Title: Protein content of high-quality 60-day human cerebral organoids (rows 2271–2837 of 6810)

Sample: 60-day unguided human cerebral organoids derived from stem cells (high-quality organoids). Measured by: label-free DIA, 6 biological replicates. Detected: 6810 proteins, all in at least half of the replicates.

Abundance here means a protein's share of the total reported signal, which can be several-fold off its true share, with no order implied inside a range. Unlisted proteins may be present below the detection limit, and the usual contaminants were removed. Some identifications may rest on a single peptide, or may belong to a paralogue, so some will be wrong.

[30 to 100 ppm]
gene_name	protein
AARSD1	Alanyl-tRNA editing protein Aarsd1
ABHD16A	Phosphatidylserine lipase ABHD16A
ABHD6	Monoacylglycerol lipase ABHD6
ABRAXAS2	BRISC complex subunit Abraxas 2
ACACA	Acetyl-CoA carboxylase 1
ACOT13	Acyl-coenzyme A thioesterase 13
ACOT8	Acyl-coenzyme A thioesterase 8
ACOX1	Peroxisomal acyl-coenzyme A oxidase 1
ACSL4	Long-chain-fatty-acid--CoA ligase 4
ACSS3	Acyl-CoA synthetase short-chain family member 3, mitochondrial
ADK	Adenosine kinase
ADSS1	Adenylosuccinate synthetase isozyme 1
AGFG1	Arf-GAP domain and FG repeat-containing protein 1
AGO1	Protein argonaute-1
AGPS	Alkyldihydroxyacetonephosphate synthase, peroxisomal
AGRN	Agrin
AIF1L	Allograft inflammatory factor 1-like
AKT1	RAC-alpha serine/threonine-protein kinase
AKT1S1	Proline-rich AKT1 substrate 1
ALG2	Alpha-1,3/1,6-mannosyltransferase ALG2
ALKBH5	RNA demethylase ALKBH5
ANAPC7	Anaphase-promoting complex subunit 7
ANK3	Ankyrin-3
ANKFY1	Rabankyrin-5
ANXA13	Annexin A13
AP3M1	AP-3 complex subunit mu-1
APOE	Apolipoprotein E
APPL1	DCC-interacting protein 13-alpha
AQR	RNA helicase aquarius
ARAP1	Arf-GAP with Rho-GAP domain, ANK repeat and PH domain-containing protein 1
ARFGAP1	ADP-ribosylation factor GTPase-activating protein 1
ARFGEF1	Brefeldin A-inhibited guanine nucleotide-exchange protein 1
ARHGAP32	Rho GTPase-activating protein 32
ARHGEF7	Rho guanine nucleotide exchange factor 7
ARID1A	AT-rich interactive domain-containing protein 1A
ARIH1	E3 ubiquitin-protein ligase ARIH1
ARMT1	Damage-control phosphatase ARMT1
ATF7IP	Activating transcription factor 7-interacting protein 1
ATP11C	Phospholipid-transporting ATPase IG
ATP13A1	Endoplasmic reticulum transmembrane helix translocase
ATP1A4	Sodium/potassium-transporting ATPase subunit alpha-4
ATP5IF1	ATPase inhibitor, mitochondrial
ATP6AP2	Renin receptor
ATP6V1H	V-type proton ATPase subunit H
ATP9A	Probable phospholipid-transporting ATPase IIA
ATRX	Transcriptional regulator ATRX
BAG5	BAG family molecular chaperone regulator 5
BAIAP2	BAR/IMD domain-containing adapter protein 2
BCCIP	BRCA2 and CDKN1A-interacting protein
BCKDHA	2-oxoisovalerate dehydrogenase subunit alpha, mitochondrial
BCL2	Apoptosis regulator Bcl-2
BCL2L13	Bcl-2-like protein 13
BCS1L	Mitochondrial chaperone BCS1
BRI3BP	BRI3-binding protein
BRK1	Protein BRICK1
BTAF1	TATA-binding protein-associated factor 172
BYSL	Bystin
C12orf57	Protein C10
CAST	Calpastatin
CCAR1	Cell division cycle and apoptosis regulator protein 1
CCDC22	Coiled-coil domain-containing protein 22
CCDC47	PAT complex subunit CCDC47
CCDC50	Coiled-coil domain-containing protein 50
CCS	Copper chaperone for superoxide dismutase
CD200	OX-2 membrane glycoprotein
CD2BP2	CD2 antigen cytoplasmic tail-binding protein 2
CD99	CD99 antigen
CDC42EP4	Cdc42 effector protein 4
CDC73	Parafibromin
CDH11	Cadherin-11
CFDP1	Craniofacial development protein 1
CHCHD2P9	Putative coiled-coil-helix-coiled-coil-helix domain-containing protein CHCHD2P9, mitochondrial
CHD3	Chromodomain-helicase-DNA-binding protein 3
CHMP2A	Charged multivesicular body protein 2a
CIAO1	Probable cytosolic iron-sulfur protein assembly protein CIAO1
CIP2A	Protein CIP2A
CKM	Creatine kinase M-type
CLASP2	CLIP-associating protein 2
CLINT1	Clathrin interactor 1
CLIP2	CAP-Gly domain-containing linker protein 2
CLN5	Bis(monoacylglycero)phosphate synthase CLN5
CLPTM1	Putative lipid scramblase CLPTM1
CLSTN1	Calsyntenin-1
CNOT10	CCR4-NOT transcription complex subunit 10
CNOT7	CCR4-NOT transcription complex subunit 7
CNOT9	CCR4-NOT transcription complex subunit 9
CNPY3	Protein canopy homolog 3
CNRIP1	CB1 cannabinoid receptor-interacting protein 1
CNTFR	Ciliary neurotrophic factor receptor subunit alpha
COA4	Cytochrome c oxidase assembly factor 4 homolog, mitochondrial
COASY	Bifunctional coenzyme A synthase
COIL	Coilin
COL2A1	Collagen alpha-1(II) chain
COL3A1	Collagen alpha-1(III) chain
COLGALT2	Procollagen galactosyltransferase 2
COPS6	COP9 signalosome complex subunit 6
CPD	Carboxypeptidase D
CPOX	Oxygen-dependent coproporphyrinogen-III oxidase, mitochondrial
CPT2	Carnitine O-palmitoyltransferase 2, mitochondrial
CREBBP	CREB-binding protein
CRNKL1	Crooked neck-like protein 1
CRYL1	Lambda-crystallin homolog
CSNK1G3	Casein kinase I isoform gamma-3
CSNK2B	Casein kinase II subunit beta
CWC15	Spliceosome-associated protein CWC15 homolog
CYP51A1	Lanosterol 14-alpha demethylase
DCAF8	DDB1- and CUL4-associated factor 8
DCHS1	Protocadherin-16
DCK	Deoxycytidine kinase
DCLK2	Serine/threonine-protein kinase DCLK2
DCTN3	Dynactin subunit 3
DDI2	Protein DDI1 homolog 2
DDX42	ATP-dependent RNA helicase DDX42
DDX50	ATP-dependent RNA helicase DDX50
DERL1	Derlin-1
DGAT1	Diacylglycerol O-acyltransferase 1
DHX29	ATP-dependent RNA helicase DHX29
DHX38	Pre-mRNA-splicing factor ATP-dependent RNA helicase PRP16
DHX57	Putative ATP-dependent RNA helicase DHX57
DMAC2L	ATP synthase subunit s, mitochondrial
DNAJC7	DnaJ homolog subfamily C member 7
DOCK11	Dedicator of cytokinesis protein 11
DOCK7	Dedicator of cytokinesis protein 7
DPY19L3	Protein C-mannosyl-transferase DPY19L3
DST	Dystonin
DUSP23	Dual specificity protein phosphatase 23
ECPAS	Proteasome adapter and scaffold protein ECM29
EEA1	Early endosome antigen 1
EGLN1	Egl nine homolog 1
EHMT1	Histone-lysine N-methyltransferase EHMT1
EHMT2	Histone-lysine N-methyltransferase EHMT2
EIF2B2	Translation initiation factor eIF2B subunit beta
EIF2B3	Translation initiation factor eIF2B subunit gamma
EIF2B4	Translation initiation factor eIF2B subunit delta
EIF4EBP2	Eukaryotic translation initiation factor 4E-binding protein 2
ELOVL5	Very long chain fatty acid elongase 5
ELP1	Elongator complex protein 1
EMC2	ER membrane protein complex subunit 2
EMC4	ER membrane protein complex subunit 4
ENO3	Beta-enolase
EPB41L1	Band 4.1-like protein 1
EPB41L3	Band 4.1-like protein 3
EPHB2	Ephrin type-B receptor 2
EPHX1	Epoxide hydrolase 1
EPHX2	Bifunctional epoxide hydrolase 2
EPN1	Epsin-1
ERGIC1	Endoplasmic reticulum-Golgi intermediate compartment protein 1
ERI3	ERI1 exoribonuclease 3
EXOC6	Exocyst complex component 6
EXOSC10	Exosome complex component 10
EXOSC3	Exosome complex component RRP40
FAM107B	Protein FAM107B
FAM114A2	Protein FAM114A2
FAM171A2	Protein FAM171A2
FAM3C	Protein FAM3C
FIBP	Acidic fibroblast growth factor intracellular-binding protein
FLII	Protein flightless-1 homolog
FN1	Fibronectin
FNBP4	Formin-binding protein 4
FNDC3A	Fibronectin type-III domain-containing protein 3A
FRAS1	Extracellular matrix organizing protein FRAS1
FSD1	Fibronectin type III and SPRY domain-containing protein 1
FSTL1	Follistatin-related protein 1
FUNDC2	FUN14 domain-containing protein 2
FXYD1	Phospholemman
FZD2	Frizzled-2
GAK	Cyclin-G-associated kinase
GALNT1	Polypeptide N-acetylgalactosaminyltransferase 1
GAN	Gigaxonin
GBF1	Golgi-specific brefeldin A-resistance guanine nucleotide exchange factor 1
GCA	Grancalcin
GCHFR	GTP cyclohydrolase 1 feedback regulatory protein
GDPD1	Lysophospholipase D GDPD1
GET4	Golgi to ER traffic protein 4 homolog
GJA1	Gap junction alpha-1 protein
GMEB1	Glucocorticoid modulatory element-binding protein 1
GMPPB	Mannose-1-phosphate guanylyltransferase catalytic subunit beta
GNG4	Guanine nucleotide-binding protein G(I)/G(S)/G(O) subunit gamma-4
GOLGA5	Golgin subfamily A member 5
GOLGA7	Golgin subfamily A member 7
GOLPH3	Golgi phosphoprotein 3
GPC3	Glypican-3
GPHN	Gephyrin
GPRIN1	G protein-regulated inducer of neurite outgrowth 1
GPSM1	G-protein-signaling modulator 1
GRK2	Beta-adrenergic receptor kinase 1
GSTA4	Glutathione S-transferase A4
GTF2A1	Transcription initiation factor IIA subunit 1
GTF3C5	General transcription factor 3C polypeptide 5
GUSB	Beta-glucuronidase
GYG1	Glycogenin-1
HBS1L	HBS1-like protein
HDAC8	Histone deacetylase 8
HDHD5	Haloacid dehalogenase-like hydrolase domain-containing 5
HEATR1	HEAT repeat-containing protein 1
HEATR3	HEAT repeat-containing protein 3
HECTD1	E3 ubiquitin-protein ligase HECTD1
HID1	Protein HID1
HIKESHI	Protein Hikeshi
HIP1	Huntingtin-interacting protein 1
HK2	Hexokinase-2
HOOK3	Protein Hook homolog 3
HS1BP3	HCLS1-binding protein 3
HSBP1	Heat shock factor-binding protein 1
HSPA4L	Heat shock 70 kDa protein 4L
HTRA1	Serine protease HTRA1
ICMT	Protein-S-isoprenylcysteine O-methyltransferase
IFT140	Intraflagellar transport protein 140 homolog
IGF2R	Cation-independent mannose-6-phosphate receptor
IK	Protein Red
ILKAP	Integrin-linked kinase-associated serine/threonine phosphatase 2C
IPO11	Importin-11
IQGAP2	Ras GTPase-activating-like protein IQGAP2
IRF2BP1	Interferon regulatory factor 2-binding protein 1
ISCA2	Iron-sulfur cluster assembly 2 homolog, mitochondrial
IST1	IST1 homolog
ITGB8	Integrin beta-8
JAGN1	Protein jagunal homolog 1
KANSL1	KAT8 regulatory NSL complex subunit 1
KBTBD12	Kelch repeat and BTB domain-containing protein 12
KIDINS220	Kinase D-interacting substrate of 220 kDa
KIF21A	Kinesin-like protein KIF21A
KIFBP	KIF-binding protein
KLHL14	Kelch-like protein 14
KLHL22	Kelch-like protein 22
KNTC1	Kinetochore-associated protein 1
KRT18	Keratin, type I cytoskeletal 18
KRTCAP2	Dolichyl-diphosphooligosaccharide--protein glycosyltransferase subunit KCP2
LAMB2	Laminin subunit beta-2
LAMP1	Lysosome-associated membrane glycoprotein 1
LAMP3	Lysosome-associated membrane glycoprotein 3
LAMTOR2	Ragulator complex protein LAMTOR2
LAMTOR5	Ragulator complex protein LAMTOR5
LAS1L	Ribosomal biogenesis protein LAS1L
LDAH	Lipid droplet-associated hydrolase
LEMD2	LEM domain-containing protein 2
LEO1	RNA polymerase-associated protein LEO1
LOXL3	Lysyl oxidase homolog 3
LPCAT1	Lysophosphatidylcholine acyltransferase 1
LRRFIP1	Leucine-rich repeat flightless-interacting protein 1
LRWD1	Leucine-rich repeat and WD repeat-containing protein 1
LSM6	U6 snRNA-associated Sm-like protein LSm6
LYPLA2	Acyl-protein thioesterase 2
MAGED4	Melanoma-associated antigen D4
MAN2B1	Lysosomal alpha-mannosidase
MAP1S	Microtubule-associated protein 1S
MAP4K4	Mitogen-activated protein kinase kinase kinase kinase 4
MAPK8	Mitogen-activated protein kinase 8
MAPK8IP3	C-Jun-amino-terminal kinase-interacting protein 3
MAPRE2	Microtubule-associated protein RP/EB family member 2
MARK2	Serine/threonine-protein kinase MARK2
MAVS	Mitochondrial antiviral-signaling protein
MBOAT7	Membrane-bound acylglycerophosphatidylinositol O-acyltransferase MBOAT7
MCRIP1	Mapk-regulated corepressor-interacting protein 1
MDC1	Mediator of DNA damage checkpoint protein 1
MDP1	Magnesium-dependent phosphatase 1
METTL16	RNA N(6)-adenosine-methyltransferase METTL16
MIB1	E3 ubiquitin-protein ligase MIB1
MICAL1	[F-actin]-monooxygenase MICAL1
MLLT11	Protein AF1q
MON2	Protein MON2 homolog
MPG	DNA-3-methyladenine glycosylase
MPP2	MAGUK p55 subfamily member 2
MRE11	Double-strand break repair protein MRE11
MRPL1	Large ribosomal subunit protein uL1m
MRPL12	Large ribosomal subunit protein bL12m
MRPL19	Large ribosomal subunit protein bL19m
MRPL40	Large ribosomal subunit protein mL40
MRPL41	Large ribosomal subunit protein mL41
MRPL58	Large ribosomal subunit protein mL62
MRPL9	Large ribosomal subunit protein bL9m
MRPS21	Small ribosomal subunit protein bS21m
MRPS25	Small ribosomal subunit protein mS25
MRPS27	Small ribosomal subunit protein mS27
MRPS28	Small ribosomal subunit protein bS1m
MRPS7	Small ribosomal subunit protein uS7m
MRTO4	mRNA turnover protein 4 homolog
MT-ND2	NADH-ubiquinone oxidoreductase chain 2
MTCH1	Mitochondrial carrier homolog 1
MTFR1L	Mitochondrial fission regulator 1-like
MTMR1	Phosphatidylinositol-3-phosphate phosphatase MTMR1
MTX2	Metaxin-2
MYB	Transcriptional activator Myb
MYCBP	c-Myc-binding protein
MYDGF	Myeloid-derived growth factor
NAGLU	Alpha-N-acetylglucosaminidase
NCBP3	Nuclear cap-binding protein subunit 3
NCDN	Neurochondrin
NDC1	Nucleoporin NDC1
NDC80	Kinetochore protein NDC80 homolog
NDUFAB1	Acyl carrier protein, mitochondrial
NDUFAF2	NADH dehydrogenase [ubiquinone] 1 alpha subcomplex assembly factor 2
NDUFAF3	NADH dehydrogenase [ubiquinone] 1 alpha subcomplex assembly factor 3
NDUFB3	NADH dehydrogenase [ubiquinone] 1 beta subcomplex subunit 3
NDUFB4	NADH dehydrogenase [ubiquinone] 1 beta subcomplex subunit 4
NDUFS4	NADH dehydrogenase [ubiquinone] iron-sulfur protein 4, mitochondrial
NECTIN2	Nectin-2
NELFA	Negative elongation factor A
NELFCD	Negative elongation factor C/D
NFYC	Nuclear transcription factor Y subunit gamma
NIT1	Deaminated glutathione amidase
NIT2	Omega-amidase NIT2
NMNAT1	Nicotinamide/nicotinic acid mononucleotide adenylyltransferase 1
NOC3L	Nucleolar complex protein 3 homolog
NPC2	NPC intracellular cholesterol transporter 2
NPM3	Nucleoplasmin-3
NR2F1	COUP transcription factor 1
NRBP1	Nuclear receptor-binding protein
NSD2	Histone-lysine N-methyltransferase NSD2
NSUN2	RNA cytosine C(5)-methyltransferase NSUN2
NT5C	5'(3')-deoxyribonucleotidase, cytosolic type
NT5DC1	5'-nucleotidase domain-containing protein 1
NUDCD1	NudC domain-containing protein 1
NUDT10	Diphosphoinositol polyphosphate phosphohydrolase 3-alpha
NUP107	Nuclear pore complex protein Nup107
NUP214	Nuclear pore complex protein Nup214
NUP35	Nucleoporin NUP35
NUP37	Nucleoporin Nup37
NXF1	Nuclear RNA export factor 1
ORC4	Origin recognition complex subunit 4
OSBP	Oxysterol-binding protein 1
PACSIN2	Protein kinase C and casein kinase substrate in neurons protein 2
PAK1	Serine/threonine-protein kinase PAK 1
PAK4	Serine/threonine-protein kinase PAK 4
PALLD	Palladin
PAM	Peptidyl-glycine alpha-amidating monooxygenase
PAPOLA	Poly(A) polymerase alpha
PAPSS1	Bifunctional 3'-phosphoadenosine 5'-phosphosulfate synthase 1
PARG	Poly(ADP-ribose) glycohydrolase
PARVA	Alpha-parvin
PAX6	Paired box protein Pax-6
PBK	Lymphokine-activated killer T-cell-originated protein kinase
PBX1	Pre-B-cell leukemia transcription factor 1
PCBD1	Pterin-4-alpha-carbinolamine dehydratase
PCDHGB6	Protocadherin gamma-B6
PDK1	[Pyruvate dehydrogenase (acetyl-transferring)] kinase isozyme 1, mitochondrial
PDLIM5	PDZ and LIM domain protein 5
PDP1	[Pyruvate dehydrogenase [acetyl-transferring]]-phosphatase 1, mitochondrial
PDXDC1	Pyridoxal-dependent decarboxylase domain-containing protein 1
PDXK	Pyridoxal kinase
PEG10	Retrotransposon-derived protein PEG10
PES1	Pescadillo homolog
PEX14	Peroxisomal membrane protein PEX14
PEX19	Peroxisomal biogenesis factor 19
PFKFB2	6-phosphofructo-2-kinase/fructose-2,6-bisphosphatase 2
PGAP1	GPI inositol-deacylase
PGM2L1	Glucose 1,6-bisphosphate synthase
PHAX	Phosphorylated adapter RNA export protein
PHF6	PHD finger protein 6
PIAS2	E3 SUMO-protein ligase PIAS2
PIH1D1	PIH1 domain-containing protein 1
PIP4K2C	Phosphatidylinositol 5-phosphate 4-kinase type-2 gamma
PLCD1	1-phosphatidylinositol 4,5-bisphosphate phosphodiesterase delta-1
PLOD2	Procollagen-lysine,2-oxoglutarate 5-dioxygenase 2
PLOD3	Multifunctional procollagen lysine hydroxylase and glycosyltransferase LH3
PLPP3	Phospholipid phosphatase 3
PLTP	Phospholipid transfer protein
PLXNA1	Plexin-A1
PLXNB2	Plexin-B2
PMM2	Phosphomannomutase 2
PNKD	Probable thioesterase PNKD
POFUT2	GDP-fucose protein O-fucosyltransferase 2
POLD1	DNA polymerase delta catalytic subunit
POLDIP2	Polymerase delta-interacting protein 2
POLR2B	DNA-directed RNA polymerase II subunit RPB2
POLR2E	DNA-directed RNA polymerases I, II, and III subunit RPABC1
POLR2H	DNA-directed RNA polymerases I, II, and III subunit RPABC3
POU2F1	POU domain, class 2, transcription factor 1
POU3F2	POU domain, class 3, transcription factor 2
PPCS	Phosphopantothenate--cysteine ligase
PPFIA3	Liprin-alpha-3
PPIE	Peptidyl-prolyl cis-trans isomerase E
PPIP5K2	Inositol hexakisphosphate and diphosphoinositol-pentakisphosphate kinase 2
PPME1	Protein phosphatase methylesterase 1
PPOX	Protoporphyrinogen oxidase
PPP1R10	Serine/threonine-protein phosphatase 1 regulatory subunit 10
PPP1R12C	Protein phosphatase 1 regulatory subunit 12C
PPP1R8	Nuclear inhibitor of protein phosphatase 1
PPP4R2	Serine/threonine-protein phosphatase 4 regulatory subunit 2
PPWD1	Peptidylprolyl isomerase domain and WD repeat-containing protein 1
PREPL	Prolyl endopeptidase-like
PRKAB1	5'-AMP-activated protein kinase subunit beta-1
PRKAR2B	cAMP-dependent protein kinase type II-beta regulatory subunit
PRKCA	Protein kinase C alpha type
PRKRA	Interferon-inducible double-stranded RNA-dependent protein kinase activator A
PRNP	Major prion protein
PRPF38A	Pre-mRNA-splicing factor 38A
PRPF38B	Pre-mRNA-splicing factor 38B
PRPF39	Pre-mRNA-processing factor 39
PRR3	Proline-rich protein 3
PRR36	Proline-rich protein 36
PRRC2C	Protein PRRC2C
PRUNE1	Exopolyphosphatase PRUNE1
PRXL2B	Prostamide/prostaglandin F synthase
PSMB7	Proteasome subunit beta type-7
PSMF1	Proteasome inhibitor PI31 subunit
PSPH	Phosphoserine phosphatase
PTCD3	Small ribosomal subunit protein mS39
PTGR3	Prostaglandin reductase 3
PTPN12	Tyrosine-protein phosphatase non-receptor type 12
PTPN23	Tyrosine-protein phosphatase non-receptor type 23
PTPRA	Receptor-type tyrosine-protein phosphatase alpha
PTPRG	Receptor-type tyrosine-protein phosphatase gamma
PTRHD1	Putative peptidyl-tRNA hydrolase PTRHD1
PUDP	Pseudouridine-5'-phosphatase
PXDN	Peroxidasin homolog
PYCR1	Pyrroline-5-carboxylate reductase 1, mitochondrial
PYCR2	Pyrroline-5-carboxylate reductase 2
QPRT	Nicotinate-nucleotide pyrophosphorylase [carboxylating]
QRICH1	Transcriptional regulator QRICH1
QTRT1	Queuine tRNA-ribosyltransferase catalytic subunit 1
RAB23	Ras-related protein Rab-23
RAB31	Ras-related protein Rab-31
RAB35	Ras-related protein Rab-35
RAB37	Ras-related protein Rab-37
RAB3A	Ras-related protein Rab-3A
RAB3GAP2	Rab3 GTPase-activating protein non-catalytic subunit
RAB6C	Ras-related protein Rab-6C
RABL3	Rab-like protein 3
RAD21	Double-strand-break repair protein rad21 homolog
RAD50	DNA repair protein RAD50
RAI14	Ankycorbin
RALGAPB	Ral GTPase-activating protein subunit beta
RANBP3	Ran-binding protein 3
RANBP9	Ran-binding protein 9
RAP2B	Ras-related protein Rap-2b
RAP2C	Ras-related protein Rap-2c
RAPGEF6	Rap guanine nucleotide exchange factor 6
RAVER1	Ribonucleoprotein PTB-binding 1
RBBP5	Retinoblastoma-binding protein 5
RBM25	RNA-binding protein 25
REEP5	Receptor expression-enhancing protein 5
RELA	Transcription factor p65
RFC2	Replication factor C subunit 2
RNF114	E3 ubiquitin-protein ligase RNF114
RNF20	E3 ubiquitin-protein ligase BRE1A
ROCK2	Rho-associated protein kinase 2
RPAP3	RNA polymerase II-associated protein 3
RPE	Ribulose-phosphate 3-epimerase
RPL7L1	Ribosomal protein uL30-like
RRAS2	Ras-related protein R-Ras2
RRP1B	Ribosomal RNA processing protein 1 homolog B
RUSF1	RUS family member 1
S100A13	Protein S100-A13
SAP30BP	SAP30-binding protein
SARS2	Serine--tRNA ligase, mitochondrial
SART1	U4/U6.U5 tri-snRNP-associated protein 1
SAT2	Thialysine N-epsilon-acetyltransferase
SCD	Stearoyl-CoA desaturase
SCML2	Sex comb on midleg-like protein 2
SCRN3	Secernin-3
SDF4	45 kDa calcium-binding protein
SDR39U1	Epimerase family protein SDR39U1
SEC16A	Protein transport protein Sec16A
SEC23IP	SEC23-interacting protein
SEC24A	Protein transport protein Sec24A
SEH1L	Nucleoporin SEH1
SELENOH	Selenoprotein H
SELENOT	Thioredoxin reductase-like selenoprotein T
SETD3	Actin-histidine N-methyltransferase
SF3B4	Splicing factor 3B subunit 4
SFT2D3	Vesicle transport protein SFT2C
SH3KBP1	SH3 domain-containing kinase-binding protein 1
SIN3A	Paired amphipathic helix protein Sin3a
SIRT2	NAD-dependent protein deacetylase sirtuin-2
SIRT3	NAD-dependent protein deacetylase sirtuin-3, mitochondrial
SLC12A2	Solute carrier family 12 member 2
SLC16A3	Monocarboxylate transporter 4
SLC25A12	Electrogenic aspartate/glutamate antiporter SLC25A12, mitochondrial
SLC2A3	Solute carrier family 2, facilitated glucose transporter member 3
SLC30A9	Proton-coupled zinc antiporter SLC30A9, mitochondrial
SLC44A2	Choline transporter-like protein 2
SLC4A1AP	Kanadaptin
SLC7A5	Large neutral amino acids transporter small subunit 1
SLIT2	Slit homolog 2 protein
SMAP	Small acidic protein
SMARCC1	SWI/SNF complex subunit SMARCC1
SMARCD1	SWI/SNF-related matrix-associated actin-dependent regulator of chromatin subfamily D member 1
SMN1	Survival motor neuron protein
SMPD4	Sphingomyelin phosphodiesterase 4
SNAP25	Synaptosomal-associated protein 25
SNCG	Gamma-synuclein
SNF8	Vacuolar-sorting protein SNF8
SNX9	Sorting nexin-9
SPAG7	Sperm-associated antigen 7
SPAG9	C-Jun-amino-terminal kinase-interacting protein 4
SPESP1	Sperm equatorial segment protein 1
SPTBN2	Spectrin beta chain, non-erythrocytic 2
SPTLC1	Serine palmitoyltransferase 1
SQLE	Squalene monooxygenase
SRP19	Signal recognition particle 19 kDa protein
SRSF12	Serine/arginine-rich splicing factor 12
SSBP2	Single-stranded DNA-binding protein 2
SSBP3	Single-stranded DNA-binding protein 3
STAG2	Cohesin subunit SA-2
STK3	Serine/threonine-protein kinase 3
STRN	Striatin
STRN4	Striatin-4
STX5	Syntaxin-5
STX8	Syntaxin-8
STXBP3	Syntaxin-binding protein 3
SUCLG2	Succinate--CoA ligase [GDP-forming] subunit beta, mitochondrial
SUOX	Sulfite oxidase, mitochondrial
SUPT5H	Transcription elongation factor SPT5
SUPT6H	Transcription elongation factor SPT6
SYNJ2BP	Synaptojanin-2-binding protein
SYT5	Synaptotagmin-5
TAB1	TGF-beta-activated kinase 1 and MAP3K7-binding protein 1
TAF4	Transcription initiation factor TFIID subunit 4
TAF9	Transcription initiation factor TFIID subunit 9
TBC1D15	TBC1 domain family member 15
TBL2	Transducin beta-like protein 2
THOC1	THO complex subunit 1
THOC6	THO complex subunit 6
THOP1	Thimet oligopeptidase
THYN1	Thymocyte nuclear protein 1
TIA1	Cytotoxic granule associated RNA binding protein TIA1
TIMM17B	Mitochondrial import inner membrane translocase subunit Tim17-B
TIMM22	Mitochondrial import inner membrane translocase subunit Tim22
TKFC	Triokinase/FMN cyclase
TM7SF2	Delta(14)-sterol reductase TM7SF2
TM9SF3	Transmembrane 9 superfamily member 3
TMCO1	Calcium load-activated calcium channel
TMEM128	Transmembrane protein 128
TMEM132A	Transmembrane protein 132A
TMEM245	Transmembrane protein 245
TMEM263	Transmembrane protein 263
TNC	Tenascin
TNPO2	Transportin-2
TOM1	Target of Myb1 membrane trafficking protein
TOR2A	Torsin-2A
TRAPPC4	Trafficking protein particle complex subunit 4
TRIR	Telomerase RNA component interacting RNase
TSEN15	tRNA-splicing endonuclease subunit Sen15
TTC33	Tetratricopeptide repeat protein 33
TUBG1	Tubulin gamma-1 chain
TUBGCP2	Gamma-tubulin complex component 2
TWF2	Twinfilin-2
UBE2E3	Ubiquitin-conjugating enzyme E2 E3
UBQLN4	Ubiquilin-4
UCHL3	Ubiquitin carboxyl-terminal hydrolase isozyme L3
UFSP2	Ufm1-specific protease 2
UHRF1	E3 ubiquitin-protein ligase UHRF1
UQCR10	Cytochrome b-c1 complex subunit 9
USP24	Ubiquitin carboxyl-terminal hydrolase 24
USP46	Ubiquitin carboxyl-terminal hydrolase 46
UTP3	Something about silencing protein 10
VEZT	Vezatin
VKORC1L1	Vitamin K epoxide reductase complex subunit 1-like protein 1
VPS11	Vacuolar protein sorting-associated protein 11 homolog
VPS13C	Intermembrane lipid transfer protein VPS13C
VPS35L	VPS35 endosomal protein-sorting factor-like
VTI1B	Vesicle transport through interaction with t-SNAREs homolog 1B
WASH6P	WAS protein family homolog 6
WASHC5	WASH complex subunit 5
WDR37	WD repeat-containing protein 37
WDR73	Integrator complex assembly factor WDR73
WTAP	Pre-mRNA-splicing regulator WTAP
XRCC1	DNA repair protein XRCC1
YTHDF3	YTH domain-containing family protein 3
ZC3H11A	Zinc finger CCCH domain-containing protein 11A
ZFTRAF1	Zinc finger TRAF-type-containing protein 1
ZIC2	Zinc finger protein ZIC 2
ZNF207	BUB3-interacting and GLEBS motif-containing protein ZNF207
ZNF428	Zinc finger protein 428
ZNF579	Zinc finger protein 579
ZNF677	Zinc finger protein 677